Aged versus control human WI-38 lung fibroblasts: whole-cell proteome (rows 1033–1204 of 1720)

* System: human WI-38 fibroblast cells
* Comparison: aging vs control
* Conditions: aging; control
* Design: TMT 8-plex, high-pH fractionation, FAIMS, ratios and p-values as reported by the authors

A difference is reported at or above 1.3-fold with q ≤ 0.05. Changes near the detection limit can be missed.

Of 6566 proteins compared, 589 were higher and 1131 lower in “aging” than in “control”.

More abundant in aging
* ZFYVE21 – Zinc finger FYVE domain-containing protein 21 [Q9BQ24]; 1.5-fold, q=0.02
* ITSN1 – Intersectin-1 [Q15811]; 1.5-fold, q=0.03
* VPS39 – Vam6/Vps39-like protein [Q96JC1]; 1.5-fold, q=0.009
* ATP6V1E1 – V-type proton ATPase subunit E 1 [P36543]; 1.5-fold, q=0.009
* PLEC – Plectin [Q15149]; 1.5-fold, q=0.02
* SERPINB7 – Serpin B7 [O75635]; 1.5-fold, q=0.05
* ATP6V1B2 – V-type proton ATPase subunit B, brain isoform [P21281]; 1.5-fold, q=0.01
* FLNB – Filamin-B [O75369]; 1.5-fold, q=0.04
* CD99L2 – CD99 antigen-like protein 2 [Q8TCZ2]; 1.5-fold, q=0.03
* FIS1 – Mitochondrial fission 1 protein [Q9Y3D6]; 1.5-fold, q=0.03
* EPS15L1 – Epidermal growth factor receptor substrate 15-like 1 [Q9UBC2]; 1.5-fold, q=0.04
* NME3 – Nucleoside diphosphate kinase 3 [Q13232]; 1.5-fold, q=0.04
* ANTXR1 – Anthrax toxin receptor 1 [Q9H6X2]; 1.5-fold, q=0.04
* AHNAK2 – Protein AHNAK2 [Q8IVF2]; 1.5-fold, q=0.03
* HDHD3 – Haloacid dehalogenase-like hydrolase domain-containing protein 3 [Q9BSH5]; 1.5-fold, q=0.04
* BNIP3L – BCL2/adenovirus E1B 19 kDa protein-interacting protein 3-like [O60238]; 1.5-fold, q=0.02
* RIDA – 2-iminobutanoate/2-iminopropanoate deaminase [P52758]; 1.5-fold, q=0.02
* REEP3 – Receptor expression-enhancing protein 3 [Q6NUK4]; 1.5-fold, q=0.04
* RBSN – Rabenosyn-5 [Q9H1K0]; 1.5-fold, q=0.05
* MTMR10 – Myotubularin-related protein 10 [Q9NXD2]; 1.5-fold, q=0.03
* PLEKHM2 – Pleckstrin homology domain-containing family M member 2 [Q8IWE5]; 1.5-fold, q=0.04
* TNK2 – Activated CDC42 kinase 1 [Q07912]; 1.5-fold, q=0.01
* SARS2 – Serine--tRNA ligase, mitochondrial [Q9NP81]; 1.5-fold, q=0.02
* WDR59 – GATOR2 complex protein WDR59 [Q6PJI9]; 1.5-fold, q=0.03
* RRAGA – Ras-related GTP-binding protein A [Q7L523]; 1.5-fold, q=0.04
* VPS11 – Vacuolar protein sorting-associated protein 11 homolog [Q9H270]; 1.5-fold, q=0.02
* HK2 – Hexokinase-2 [P52789]; 1.4-fold, q=0.02
* CORO2A – Coronin-2A [Q92828]; 1.4-fold, q=0.05
* ENTR1 – Endosome-associated-trafficking regulator 1 [Q96C92]; 1.4-fold, q=0.01
* TRIP10 – Cdc42-interacting protein 4 [Q15642]; 1.4-fold, q=0.04
* NUMB – Protein numb homolog [P49757]; 1.4-fold, q=0.03
* ATP6V1C1 – V-type proton ATPase subunit C 1 [P21283]; 1.4-fold, q=0.02
* GOPC – Golgi-associated PDZ and coiled-coil motif-containing protein [Q9HD26]; 1.4-fold, q=0.02
* PRKAR2A – cAMP-dependent protein kinase type II-alpha regulatory subunit [P13861]; 1.4-fold, q=0.02
* OPHN1 – Oligophrenin-1 [O60890]; 1.4-fold, q=0.02
* VPS41 – Vacuolar protein sorting-associated protein 41 homolog [P49754]; 1.4-fold, q=0.01
* MIOS – GATOR2 complex protein MIOS [Q9NXC5]; 1.4-fold, q=0.02
* SHROOM3 – Protein Shroom3 [Q8TF72]; 1.4-fold, q=0.03
* KYAT3 – Kynurenine--oxoglutarate transaminase 3 [Q6YP21]; 1.4-fold, q=0.009
* SNX33 – Sorting nexin-33 [Q8WV41]; 1.4-fold, q=0.02
* CELF2 – CUGBP Elav-like family member 2 [O95319]; 1.4-fold, q=0.03
* SH3PXD2A – SH3 and PX domain-containing protein 2A [Q5TCZ1]; 1.4-fold, q=0.05
* RALGAPA1 – Ral GTPase-activating protein subunit alpha-1 [Q6GYQ0]; 1.4-fold, q=0.02
* SNX9 – Sorting nexin-9 [Q9Y5X1]; 1.4-fold, q=0.03
* ARHGAP23 – Rho GTPase-activating protein 23 [Q9P227]; 1.4-fold, q=0.02
* RPTOR – Regulatory-associated protein of mTOR [Q8N122]; 1.4-fold, q=0.009
* SIRT5 – NAD-dependent protein deacylase sirtuin-5, mitochondrial [Q9NXA8]; 1.4-fold, q=0.03
* STRIP1 – Striatin-interacting protein 1 [Q5VSL9]; 1.4-fold, q=0.05
* SNX8 – Sorting nexin-8 [Q9Y5X2]; 1.4-fold, q=0.02
* CDC42BPA – Serine/threonine-protein kinase MRCK alpha [Q5VT25]; 1.4-fold, q=0.04
* PICALM – Phosphatidylinositol-binding clathrin assembly protein [Q13492]; 1.4-fold, q=0.04
* VPS18 – Vacuolar protein sorting-associated protein 18 homolog [Q9P253]; 1.4-fold, q=0.01
* EPN1 – Epsin-1 [Q9Y6I3]; 1.4-fold, q=0.02
* MTMR1 – Phosphatidylinositol-3-phosphate phosphatase MTMR1 [Q13613]; 1.4-fold, q=0.03
* APPL2 – DCC-interacting protein 13-beta [Q8NEU8]; 1.4-fold, q=0.02
* EXOC2 – Exocyst complex component 2 [Q96KP1]; 1.4-fold, q=0.05
* RALGAPB – Ral GTPase-activating protein subunit beta [Q86X10]; 1.4-fold, q=0.04
* EXOC3 – Exocyst complex component 3 [O60645]; 1.4-fold, q=0.04
* GET3 – ATPase GET3 [O43681]; 1.4-fold, q=0.04
* RAB22A – Ras-related protein Rab-22A [Q9UL26]; 1.3-fold, q=0.05
* TLN2 – Talin-2 [Q9Y4G6]; 1.3-fold, q=0.02
* AGAP3 – Arf-GAP with GTPase, ANK repeat and PH domain-containing protein 3 [Q96P47]; 1.3-fold, q=0.02
* NEDD4L – E3 ubiquitin-protein ligase NEDD4-like [Q96PU5]; 1.3-fold, q=0.05
* PPFIA1 – Liprin-alpha-1 [Q13136]; 1.3-fold, q=0.01
* GIPC1 – PDZ domain-containing protein GIPC1 [O14908]; 1.3-fold, q=0.009
* PRAG1 – Inactive tyrosine-protein kinase PRAG1 [Q86YV5]; 1.3-fold, q=0.03
* OSBPL3 – Oxysterol-binding protein-related protein 3 [Q9H4L5]; 1.3-fold, q=0.03
* GYPC – Glycophorin-C [P04921]; 1.3-fold, q=0.02
* PAFAH2 – Platelet-activating factor acetylhydrolase 2, cytoplasmic [Q99487]; 1.3-fold, q=0.02
* EPS15 – Epidermal growth factor receptor substrate 15 [P42566]; 1.3-fold, q=0.03
* VPS33A – Vacuolar protein sorting-associated protein 33A [Q96AX1]; 1.3-fold, q=0.04
* ANKFY1 – Rabankyrin-5 [Q9P2R3]; 1.3-fold, q=0.02
* AP1B1 – AP-1 complex subunit beta-1 [Q10567]; 1.3-fold, q=0.009

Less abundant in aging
* LIG3 – DNA ligase 3 [P49916]; 2.1-fold, q=0.005
* XRCC5 – X-ray repair cross-complementing protein 5 [P13010]; 2.1-fold, q=0.009
* CTBP2 – C-terminal-binding protein 2 [P56545]; 2.1-fold, q=0.009
* TMEM97 – Sigma intracellular receptor 2 [Q5BJF2]; 2.1-fold, q=0.04
* COLGALT2 – Procollagen galactosyltransferase 2 [Q8IYK4]; 2.1-fold, q=0.03
* DPF2 – Zinc finger protein ubi-d4 [Q92785]; 2.1-fold, q=0.03
* TASOR – Protein TASOR [Q9UK61]; 2.1-fold, q=0.05
* ARID1B – AT-rich interactive domain-containing protein 1B [Q8NFD5]; 2.1-fold, q=0.03
* SRRM1 – Serine/arginine repetitive matrix protein 1 [Q8IYB3]; 2.1-fold, q=0.02
* CWC22 – Pre-mRNA-splicing factor CWC22 homolog [Q9HCG8]; 2.1-fold, q=0.01
* ZBTB7A – Zinc finger and BTB domain-containing protein 7A [O95365]; 2.1-fold, q=0.01
* PCM1 – Pericentriolar material 1 protein [Q15154]; 2.1-fold, q=0.009
* NELFB – Negative elongation factor B [Q8WX92]; 2.1-fold, q=0.006
* GRSF1 – G-rich sequence factor 1 [Q12849]; 2.1-fold, q=0.03
* TBL1X – F-box-like/WD repeat-containing protein TBL1X [O60907]; 2.1-fold, q=0.009
* RBM6 – RNA-binding protein 6 [P78332]; 2.1-fold, q=0.02
* LEO1 – RNA polymerase-associated protein LEO1 [Q8WVC0]; 2.1-fold, q=0.02
* ACIN1 – Apoptotic chromatin condensation inducer in the nucleus [Q9UKV3]; 2.1-fold, q=0.02
* PABPN1 – Polyadenylate-binding protein 2 [Q86U42]; 2.1-fold, q=0.04
* MMTAG2 – Multiple myeloma tumor-associated protein 2 [Q9BU76]; 2.1-fold, q=0.009
* LENG8 – Leukocyte receptor cluster member 8 [Q96PV6]; 2.1-fold, q=0.02
* SPDL1 – Protein Spindly [Q96EA4]; 2.1-fold, q=0.04
* GOLM1 – Golgi membrane protein 1 [Q8NBJ4]; 2.1-fold, q=0.03
* GPRIN1 – G protein-regulated inducer of neurite outgrowth 1 [Q7Z2K8]; 2.1-fold, q=0.02
* MKLN1 – Muskelin [Q9UL63]; 2.1-fold, q=0.01
* HSPH1 – Heat shock protein 105 kDa [Q92598]; 2.1-fold, q=0.03
* DNTTIP2 – Deoxynucleotidyltransferase terminal-interacting protein 2 [Q5QJE6]; 2.1-fold, q=0.03
* SKI – Ski oncogene [P12755]; 2.1-fold, q=0.02
* ASH2L – Set1/Ash2 histone methyltransferase complex subunit ASH2 [Q9UBL3]; 2.1-fold, q=0.01
* USF1 – Upstream stimulatory factor 1 [P22415]; 2.1-fold, q=0.02
* DMAP1 – DNA methyltransferase 1-associated protein 1 [Q9NPF5]; 2.1-fold, q=0.02
* SF3B2 – Splicing factor 3B subunit 2 [Q13435]; 2.1-fold, q=0.02
* SRRT – Serrate RNA effector molecule homolog [Q9BXP5]; 2.1-fold, q=0.009
* COL13A1 – Collagen alpha-1(XIII) chain [Q5TAT6]; 2.1-fold, q=0.02
* BUB3 – Mitotic checkpoint protein BUB3 [O43684]; 2.1-fold, q=0.009
* RXRB – Retinoic acid receptor RXR-beta [P28702]; 2.1-fold, q=0.04
* SRSF3 – Serine/arginine-rich splicing factor 3 [P84103]; 2.1-fold, q=0.03
* TAGLN3 – Transgelin-3 [Q9UI15]; 2.1-fold, q=0.009
* DDX10 – Probable ATP-dependent RNA helicase DDX10 [Q13206]; 2.1-fold, q=0.02
* KDM1B – Lysine-specific histone demethylase 2 [Q8NB78]; 2.1-fold, q=0.03
* PAF1 – RNA polymerase II-associated factor 1 homolog [Q8N7H5]; 2.1-fold, q=0.01
* DHX37 – Probable ATP-dependent RNA helicase DHX37 [Q8IY37]; 2.1-fold, q=0.02
* LUC7L2 – Putative RNA-binding protein Luc7-like 2 [Q9Y383]; 2.1-fold, q=0.02
* SNRPGP15 – Putative small nuclear ribonucleoprotein G-like protein 15 [A8MWD9]; 2.1-fold, q=0.03
* TFB1M – Dimethyladenosine transferase 1, mitochondrial [Q8WVM0]; 2.1-fold, q=0.03
* DHX15 – ATP-dependent RNA helicase DHX15 [O43143]; 2.1-fold, q=0.02
* QTRT2 – Queuine tRNA-ribosyltransferase accessory subunit 2 [Q9H974]; 2.1-fold, q=0.03
* UHRF2 – E3 ubiquitin-protein ligase UHRF2 [Q96PU4]; 2.1-fold, q=0.02
* POLR1G – DNA-directed RNA polymerase I subunit RPA34 [O15446]; 2.1-fold, q=0.01
* NOL10 – Nucleolar protein 10 [Q9BSC4]; 2.1-fold, q=0.02
* POGLUT3 – Protein O-glucosyltransferase 3 [Q7Z4H8]; 2.1-fold, q=0.03
* PNN – Pinin [Q9H307]; 2.1-fold, q=0.03
* PCBP2 – Poly(rC)-binding protein 2 [Q15366]; 2.1-fold, q=0.04
* MPHOSPH10 – U3 small nucleolar ribonucleoprotein protein MPP10 [O00566]; 2.1-fold, q=0.02
* EIF4A3 – Eukaryotic initiation factor 4A-III [P38919]; 2.1-fold, q=0.02
* HNRNPR – Heterogeneous nuclear ribonucleoprotein R [O43390]; 2.1-fold, q=0.02
* TACC2 – Transforming acidic coiled-coil-containing protein 2 [O95359]; 2.1-fold, q=0.03
* U2AF1 – Splicing factor U2AF 35 kDa subunit [Q01081]; 2.1-fold, q=0.03
* DNAJA1 – DnaJ homolog subfamily A member 1 [P31689]; 2.1-fold, q=0.02
* PCDHGA10 – Protocadherin gamma-A10 [Q9Y5H3]; 2.1-fold, q=0.05
* TAF12 – Transcription initiation factor TFIID subunit 12 [Q16514]; 2.1-fold, q=0.02
* HCFC2 – Host cell factor 2 [Q9Y5Z7]; 2.1-fold, q=0.009
* TOX4 – TOX high mobility group box family member 4 [O94842]; 2-fold, q=0.02
* SRSF1 – Serine/arginine-rich splicing factor 1 [Q07955]; 2-fold, q=0.03
* RBBP5 – Retinoblastoma-binding protein 5 [Q15291]; 2-fold, q=0.03
* PNKP – Bifunctional polynucleotide phosphatase/kinase [Q96T60]; 2-fold, q=0.02
* TEAD3 – Transcriptional enhancer factor TEF-5 [Q99594]; 2-fold, q=0.04
* RPS19BP1 – Active regulator of SIRT1 [Q86WX3]; 2-fold, q=0.01
* HNRNPA2B1 – Heterogeneous nuclear ribonucleoproteins A2/B1 [P22626]; 2-fold, q=0.04
* PPWD1 – Peptidylprolyl isomerase domain and WD repeat-containing protein 1 [Q96BP3]; 2-fold, q=0.009
* MED24 – Mediator of RNA polymerase II transcription subunit 24 [O75448]; 2-fold, q=0.05
* CALCOCO2 – Calcium-binding and coiled-coil domain-containing protein 2 [Q13137]; 2-fold, q=0.02
* SLX9 – Ribosome biogenesis protein SLX9 homolog [Q9NSI2]; 2-fold, q=0.02
* SMARCD3 – SWI/SNF-related matrix-associated actin-dependent regulator of chromatin subfamily D member 3 [Q6STE5]; 2-fold, q=0.03
* SLC39A14 – Metal cation symporter ZIP14 [Q15043]; 2-fold, q=0.04
* MDN1 – Midasin [Q9NU22]; 2-fold, q=0.009
* KHSRP – Far upstream element-binding protein 2 [Q92945]; 2-fold, q=0.009
* TDRD3 – Tudor domain-containing protein 3 [Q9H7E2]; 2-fold, q=0.01
* PAK4 – Serine/threonine-protein kinase PAK 4 [O96013]; 2-fold, q=0.01
* POLR2A – DNA-directed RNA polymerase II subunit RPB1 [P24928]; 2-fold, q=0.03
* HNRNPM – Heterogeneous nuclear ribonucleoprotein M [P52272]; 2-fold, q=0.03
* MRTO4 – mRNA turnover protein 4 homolog [Q9UKD2]; 2-fold, q=0.009
* SNRNP70 – U1 small nuclear ribonucleoprotein 70 kDa [P08621]; 2-fold, q=0.03
* ODF2 – Outer dense fiber protein 2 [Q5BJF6]; 2-fold, q=0.03
* ZNF384 – Zinc finger protein 384 [Q8TF68]; 2-fold, q=0.02
* ZMYM4 – Zinc finger MYM-type protein 4 [Q5VZL5]; 2-fold, q=0.03
* MED27 – Mediator of RNA polymerase II transcription subunit 27 [Q6P2C8]; 2-fold, q=0.01
* U2SURP – U2 snRNP-associated SURP motif-containing protein [O15042]; 2-fold, q=0.04
* WTAP – Pre-mRNA-splicing regulator WTAP [Q15007]; 2-fold, q=0.05
* DPF3 – Zinc finger protein DPF3 [Q92784]; 2-fold, q=0.009
* SAP18 – Histone deacetylase complex subunit SAP18 [O00422]; 2-fold, q=0.05
* NOP9 – Nucleolar protein 9 [Q86U38]; 2-fold, q=0.02
* GPKOW – G-patch domain and KOW motifs-containing protein [Q92917]; 2-fold, q=0.02
* PPP1R10 – Serine/threonine-protein phosphatase 1 regulatory subunit 10 [Q96QC0]; 2-fold, q=0.03
* ZC3H18 – Zinc finger CCCH domain-containing protein 18 [Q86VM9]; 2-fold, q=0.02
* SETD1A – Histone-lysine N-methyltransferase SETD1A [O15047]; 2-fold, q=0.05
* NCBP1 – Nuclear cap-binding protein subunit 1 [Q09161]; 2-fold, q=0.02
* RPRD2 – Regulation of nuclear pre-mRNA domain-containing protein 2 [Q5VT52]; 2-fold, q=0.02
* SNRNP40 – U5 small nuclear ribonucleoprotein 40 kDa protein [Q96DI7]; 2-fold, q=0.03